## Phosphosites in Staphylococcus aureus stp deletion mutant versus wild type at pH 5.5

Staphylococcus aureus NCTC 8325 lacking Stp, its only annotated eukaryote-like serine/threonine phosphatase, was compared with the wild type after growth at acidic pH 5.5. Phosphopeptides were enriched on Fe-NTA and quantified by label-free mass spectrometry. Stp normally removes phosphates added by the eukaryote-like kinase PknB, so sites that gain phosphorylation in the mutant are candidate PknB substrates.

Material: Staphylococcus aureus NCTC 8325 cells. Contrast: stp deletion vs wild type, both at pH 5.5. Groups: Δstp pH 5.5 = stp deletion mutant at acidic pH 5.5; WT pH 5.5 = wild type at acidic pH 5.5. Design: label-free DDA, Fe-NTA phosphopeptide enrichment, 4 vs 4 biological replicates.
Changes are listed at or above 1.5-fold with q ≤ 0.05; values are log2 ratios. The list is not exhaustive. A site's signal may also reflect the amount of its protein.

Of 476 phosphorylation sites tested, 70 were higher and 22 lower in “Δstp pH 5.5” than in “WT pH 5.5”.

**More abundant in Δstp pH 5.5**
Polyribonucleotide nucleotidyltransferase (pnp T675) [Q2FZ20]: +7.1, 4/4 agree; DUF1801 domain-containing protein (SAOUHSC_02747 T132) [Q2FVG5]: +7.0, 3/3 agree; Putative universal stress protein SAOUHSC_01819 (SAOUHSC_01819 T158) [Q2FXL6]: +6.8, 4/4 agree; ABC transporter, ATP-binding protein, putative (SAOUHSC_02152 T280) [Q2FWW9]: +6.6, 2/2 agree; Divalent metal cation transporter MntH (mntH T20) [Q2G2G3]: +6.6, 3/3 agree; Putative universal stress protein SAOUHSC_01819 (SAOUHSC_01819 T157) [Q2FXL6]: +6.5, 4/4 agree; Acetyl-coenzyme A carboxylase carboxyl transferase subunit beta (accD T250) [Q2FXM6]: +6.5, 4/4 agree; Uncharacterized protein (SAOUHSC_00690 T55) [Q2G0B5]: +6.3, 3/3 agree; Putative lipid kinase SAOUHSC_00736 (SAOUHSC_00736 T173) [Q2G084]: +6.3, 3/3 agree; Lytic regulatory protein, putative (SAOUHSC_02390 T330) [Q2FWA8]: +5.9, 4/4 agree; Small ribosomal subunit protein uS3 (rpsC T176) [Q2FW12]: +5.8, 3/3 agree; UPF0478 protein SAOUHSC_01855 (SAOUHSC_01855 T151) [Q2G247]: +5.6, 3/3 agree; YtxH domain-containing protein (SAOUHSC_01869 T54) [Q2FXH8]: +5.6, 4/4 agree; Non-specific serine/threonine protein kinase (SAOUHSC_01187 T230) [Q2FZ64]: +5.4, 4/4 agree; Elongation factor G (fusA T43) [Q2G0N1]: +5.3, 2/2 agree.
Large ribosomal subunit protein bL19 (rplS T11) [Q2FZ42]: +5.3, 3/3 agree; Divalent metal cation transporter MntH (mntH T8) [Q2G2G3]: +5.3, 2/2 agree; YtxH domain-containing protein (SAOUHSC_01869 T58) [Q2FXH8]: +4.9, 3/3 agree; NERD domain-containing protein (SAOUHSC_01908 S81) [Q2G1W5]: +4.9, 3/3 agree; Cell division protein FtsZ (ftsZ T367) [Q2FZ89]: +4.9, 4/4 agree; Small ribosomal subunit protein bS16 (rpsP T70) [Q2FZ45]: +4.8, 3/3 agree; Maebl (SAOUHSC_01854 T16) [Q2G245]: +4.8, 4/4 agree; Small ribosomal subunit protein uS12 (rpsL T3) [P0A0H0]: +4.7, 3/3 agree; Non-specific serine/threonine protein kinase (SAOUHSC_01187 T288) [Q2FZ64]: +4.7, 3/3 agree; UPF0478 protein SAOUHSC_01855 (SAOUHSC_01855 T52) [Q2G247]: +4.6, 4/4 agree; Small ribosomal subunit protein uS13 (rpsM T73) [Q2FW30]: +4.5, 4/4 agree; Putative pyruvate, phosphate dikinase regulatory protein (SAOUHSC_01664 T220) [Q2FY10]: +4.5, 4/4 agree; Large ribosomal subunit protein uL1 (rplA T217) [Q2G0P0]: +4.2, 3/3 agree; Large ribosomal subunit protein uL13 (rplM T51) [Q2FW38]: +4.1, 3/3 agree; UPF0337 protein SAOUHSC_00845 (SAOUHSC_00845 T52) [Q2FZY9]: +4.1, 4/4 agree.
Cell division protein FtsZ (ftsZ T333) [Q2FZ89]: +4.0, 3/3 agree; Cell cycle protein GpsB (gpsB T21) [Q2FYI5]: +3.7, 3/3 agree; UPF0478 protein SAOUHSC_01855 (SAOUHSC_01855 T92) [Q2G247]: +3.5, 3/3 agree; Large ribosomal subunit protein uL1 (rplA T18) [Q2G0P0]: +3.5, 3/3 agree; Large ribosomal subunit protein uL29 (rpmC T40) [Q2FW14]: +3.4, 2/2 agree; Large ribosomal subunit protein uL1 (rplA T144) [Q2G0P0]: +3.4, 4/4 agree; L-threonine dehydratase catabolic TdcB (tdcB T340) [Q2FYJ3]: +3.3, 3/3 agree; DUF4064 domain-containing protein (SAOUHSC_01050 Y223) [Q2G2G6]: +3.2, 3/3 agree; DUF4064 domain-containing protein (SAOUHSC_01050 S306) [Q2G2G6]: +3.2, 4/4 agree; Alkaline shock protein 23 (SAOUHSC_01192 S6) [Q2FZ59]: +3.2, 3/3 agree; Trigger factor (tig T400) [Q2FXQ6]: +3.2, 3/3 agree; 30S ribosomal protein S1 (SAOUHSC_01493 T364) [Q2FYF9]: +2.8, 3/3 agree; Co-chaperonin GroES (groES T27) [Q2FWN3]: +2.6, 2/2 agree; Alkaline shock protein 23 (asp23 T43) [Q2FW66]: +2.5, 2/2 agree; GTPase Der (der T209) [Q2FYG0]: +2.3, 2/2 agree.
Alkaline shock protein 23 (asp23 T16) [Q2FW66]: +2.3, 3/3 agree; Clumping factor A (clfA S209) [Q2G015]: +2.2, 3/3 agree; Elongation factor P (efp T144) [Q2FY41]: +2.2, 2/2 agree; UPF0758 protein SAOUHSC_01763 (SAOUHSC_01763 S32) [P31337]: +2.1, 2/2 agree; Cell division protein FtsZ (ftsZ T358) [Q2FZ89]: +2.0, 3/3 agree; Large ribosomal subunit protein bL21 (rplU T32) [Q2FXS8]: +1.9, 3/3 agree; Dihydrolipoamide acetyltransferase component of pyruvate dehydrogenase complex (SAOUHSC_01042 T123) [Q2G2A4]: +1.7, 2/2 agree; Dihydrolipoamide acetyltransferase component of pyruvate dehydrogenase complex (SAOUHSC_01042 T113) [Q2G2A4]: +1.7, 3/3 agree; Large ribosomal subunit protein uL3 (rplC S161) [Q2FW06]: +1.7, 3/3 agree; 30S ribosomal protein S1 (SAOUHSC_01493 S8) [Q2FYF9]: +1.6, 4/4 agree; Alanine--tRNA ligase (alaS S441) [Q2FXV9]: +1.6, 3/3 agree; Formate acetyltransferase (pflB S644) [Q2G1D8]: +1.6, 2/2 agree; Dihydrolipoyl dehydrogenase (SAOUHSC_01043 T394) [Q2G2A3]: +1.5, 2/2 agree; UPF0473 protein SAOUHSC_01719 (SAOUHSC_01719 T2) [Q2FXW2]: +1.4, 3/3 agree; Elongation factor Tu (tuf T34) [Q2G0N0]: +1.3, 4/4 agree.
Pyruvate oxidase, putative (SAOUHSC_02849 S572) [Q2FV86]: +1.3, 3/3 agree; Alanine--tRNA ligase (alaS S439) [Q2FXV9]: +1.3, 4/4 agree; Fructose specific permease, putative (SAOUHSC_00708 S647) [Q2G239]: +1.2, 3/3 agree; Trigger factor (tig T404) [Q2FXQ6]: +1.1, 2/2 agree; UDP-N-acetylglucosamine 1-carboxyvinyltransferase (murA T81) [Q2FWF4]: +1.1, 3/3 agree; Acyl carrier protein (acpP S74) [Q2FZ51]: +1.1, 2/2 agree; Chaperone protein DnaK (dnaK T387) [Q2FXZ2]: +1.0, 3/3 agree; Acyl carrier protein (acpP T23) [Q2FZ51]: +1.0, 4/4 agree; 50S ribosomal protein L25 (rplY S67) [Q2G0S0]: +0.9, 3/3 agree; Formate acetyltransferase (pflB S641) [Q2G1D8]: +0.8, 3/3 agree.

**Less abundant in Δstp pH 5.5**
Cysteine synthase (SAOUHSC_00488 S209) [Q2G0Q8]: -1.8, 3/3 agree; Cysteine synthase (SAOUHSC_00488 S213) [Q2G0Q8]: -1.6, 4/4 agree; Nitrogen regulation protein NIFR3 (SAOUHSC_A02013 T8 and/or T12) [Q2FX04]: -1.5, 4/4 agree; Coenzyme A disulfide reductase (cdr T15 and/or S18) [O52582]: -1.5, 3/3 agree; Isocitrate dehydrogenase (SAOUHSC_01801 T94) [Q2FXN4]: -1.4, 2/2 agree; Staphylococcal superantigen-like 4 (ssl4 T128) [Q2G1S8]: -1.2, 3/3 agree; Alkaline shock protein 23 (asp23 S110) [Q2FW66]: -1.2, 3/3 agree; Glutamate dehydrogenase (SAOUHSC_00895 S264) [Q2FZU5]: -1.1, 4/4 agree; Elongation factor Tu (tuf S220) [Q2G0N0]: -1.1, 3/3 agree; Ribonucleoside-diphosphate reductase (SAOUHSC_00742 T174) [Q2G078]: -1.1, 4/4 agree; Fructose-1,6-bisphosphate aldolase (SAOUHSC_02366 T212) [Q2FWD3]: -0.9, 4/4 agree; D-alanine aminotransferase (SAOUHSC_01867 S14) [Q2FXI0]: -0.9, 3/3 agree; Fructose-bisphosphate aldolase class 1 (fda Y40) [Q2FV17]: -0.9, 3/3 agree; Uncharacterized protein (SAOUHSC_00630 S28) [Q2G211]: -0.8, 3/3 agree; Hydrolase, haloacid dehalogenase-like (SAOUHSC_00555 S111) [Q2G0K5]: -0.8, 3/3 agree; Elongation factor Tu (tuf T383) [Q2G0N0]: -0.8, 3/3 agree; Thioredoxin reductase (SAOUHSC_00785 Y80) [Q2G041]: -0.8, 3/3 agree; Bifunctional protein FolD (folD S190) [Q2FZJ6]: -0.8, 4/4 agree; Transketolase (SAOUHSC_01337 S346) [Q2FYT8]: -0.7, 3/3 agree; HTH cro/C1-type domain-containing protein (SAOUHSC_01979 T24 and/or T27) [Q2FX98]: -0.7, 3/3 agree; Cof-type HAD-IIB family hydrolase (SAOUHSC_00909 S157) [Q2FZT1]: -0.7, 4/4 agree; Chaperone protein DnaK (dnaK S273) [Q2FXZ2]: -0.7, 4/4 agree.

Sites with higher phosphorylation in the mutant are almost all threonines, many on the translation machinery (ribosomal proteins uS3, bL19, uS12, uS13, uL1, elongation factor G), together with the cell-division protein FtsZ and two sites on the kinase PknB itself. Site intensities are not adjusted for the amount of each protein, so part of any change could reflect altered protein levels.